**Protein content of human thyroid tissue from surgical blocks and fine-needle aspirates (rows 1–304 of 4256)**

Human thyroid samples from patients aged 8 to 87, covering normal tissue and benign and malignant nodules, were taken as formalin-fixed paraffin-embedded tissue or red-cell-depleted fine-needle aspirates. They were digested and measured by data-independent mass spectrometry, and all conditions are pooled here. The thyroid's follicular cells make thyroglobulin, the large protein stored in follicle colloid from which thyroid hormones are cut.

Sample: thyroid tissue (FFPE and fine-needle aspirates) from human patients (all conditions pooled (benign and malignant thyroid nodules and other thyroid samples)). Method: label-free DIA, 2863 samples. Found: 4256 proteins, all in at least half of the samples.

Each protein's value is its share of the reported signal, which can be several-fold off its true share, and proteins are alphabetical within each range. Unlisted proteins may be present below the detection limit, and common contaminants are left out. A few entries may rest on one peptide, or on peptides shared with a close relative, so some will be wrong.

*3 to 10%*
- COL1A1
- H2AZ1
- H2BC12
- H3-7
- H4C1
- HBA1
- HBB
- TG

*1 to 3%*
- ACTB
- ALB
- COL1A2
- VIM

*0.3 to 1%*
- ACTA2
- ANXA5
- CLU
- COL6A1
- COL6A2
- COL6A3
- CTSB
- EEF1A1
- FN1
- H1-2
- HSP90B1
- KRT18
- LMNA
- P0DOX5 (Immunoglobulin gamma-1 heavy chain)
- PRDX1
- RPS27A
- TUBA1B
- TUBA4A
- TUBB

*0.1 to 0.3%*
- ALDOA
- ANXA1
- ANXA2
- APOA1
- ATP5F1A
- ATP5F1B
- BGN
- CALM1
- CALR
- COL14A1
- COL3A1
- COL4A1
- COL4A2
- ENO1
- FBN1
- GAPDH
- GPX3
- GSN
- GSTP1
- H1-0
- H1-4
- H2AC20
- H2BC20P
- H3C1
- HBD
- HMGA2
- HNRNPA2B1
- HNRNPC
- HSP90AA1
- HSP90AB1
- HSPA1A
- HSPA5
- HSPA8
- HSPB1
- HSPG2
- IGHA1
- IGHG2
- IGKC
- IGKV3-7
- IGLC2
- KRT19
- KRT7
- KRT8
- LDHA
- LUM
- MACROH2A1
- MIF
- MSN
- MYH9
- MYL12B
- MYL6
- NID2
- PDIA3
- PEBP1
- PFN1
- PKM
- PPIA
- PPIB
- PRDX3
- PRDX5
- PRELP
- S100A6
- SELENBP1
- SERPINA1
- SRSF3
- TMSB4X
- TPI1
- TPM4
- TUBB4A
- YWHAE

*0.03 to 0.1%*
- ACAT1
- ACTN4
- ACTR2
- AGRN
- AHCY
- AHNAK
- AKR1A1
- ALDH1A1
- ALDH9A1
- AMBP
- ANXA3
- ANXA6
- APCS
- APMAP
- APOE
- ARF1
- ARHGDIA
- ARPC4
- ATP1A1
- ATP5F1C
- ATP5PO
- BLVRB
- C3
- C4B
- CANX
- CAPG
- CAPN1
- CAPZA1
- CAT
- CBR1
- CFL1
- CKB
- CLTC
- CNDP2
- COL18A1
- COL2A1
- COX6C
- CPQ
- CSTB
- CTSD
- DCN
- DDAH1
- DDOST
- DDX17
- DDX39B
- DLST
- DPT
- DPYSL3
- EEF1D
- EEF1G
- EEF2
- EIF4A1
- FAU
- FGA
- FGB
- FGG
- FKBP2
- FLNA
- FTL
- FUS
- GANAB
- GDI1
- GLUD1
- GNAS
- GNB1
- GOT2
- GPI
- H1-5
- HADHB
- HK1
- HLA-A
- HNRNPA1
- HNRNPA3
- HNRNPD
- HNRNPH1
- HNRNPK
- HNRNPM
- HNRNPU
- HP
- HP1BP3
- HPX
- HSD17B10
- HSPA9
- HSPD1
- HSPE1
- IGHM
- IGKV3-20
- IGKV3D-11
- ISLR
- LAMA5
- LAMB2
- LAMC1
- LDHB
- LGALS1
- LGALS3
- LMNB2
- MAOA
- MDH1
- MDH2
- MT-CO2
- NCL
- NID1
- NME1
- NONO
- OGN
- P4HB
- PARK7
- PCBP1
- PDIA4
- PDIA6
- PGK1
- PHB1
- PHB2
- PLEC
- POSTN
- PRDX2
- PRDX6
- PSME1
- RAB14
- RAB1B
- RAC1
- RACK1
- RAN
- RAP1A
- RBMX
- RNF220
- RNH1
- RPL10A
- RPL12
- RPL13
- RPL13A
- RPL14
- RPL15
- RPL18
- RPL21
- RPL22
- RPL26
- RPL27
- RPL27A
- RPL28
- RPL3
- RPL31
- RPL35A
- RPL4
- RPL6
- RPL7
- RPL7A
- RPLP2
- RPN1
- RPS13
- RPS14
- RPS15A
- RPS16
- RPS18
- RPS2
- RPS20
- RPS25
- RPS26
- RPS28
- RPS3
- RPS3A
- RPS8
- RPS9
- RPSA
- S100A4
- SFPQ
- SLC25A3
- SLC25A5
- SND1
- SNRPD3
- SOD2
- SOD3
- SORD
- SPTBN1
- SRSF2
- SRSF5
- SRSF7
- SUB1
- SYNCRIP
- TAGLN
- TAGLN2
- TALDO1
- TF
- TGFBI
- TINAGL1
- TKT
- TMEM109
- TNC
- TPM1
- TPM3
- TPO
- TTR
- TUBB4B
- TUFM
- TXN
- UBA1
- UBE2N
- VCL
- VCP
- VDAC2
- VTN
- WDR1
- YWHAZ

Hemoglobin beta tops the list, ahead of thyroglobulin, with histones, type I and VI collagens and cytoskeletal proteins also ranking high; the material is heavily mixed with blood and stroma. The thyroid-expressed secreted peroxidase GPX3 and the epithelial keratins 8, 18 and 7 also sit near the top. Hemoglobin, albumin and immunoglobulin reflect blood held in this highly vascular gland, and the pooled samples mix healthy tissue with tumours. Values are each protein's share of the total measured signal, not absolute amounts.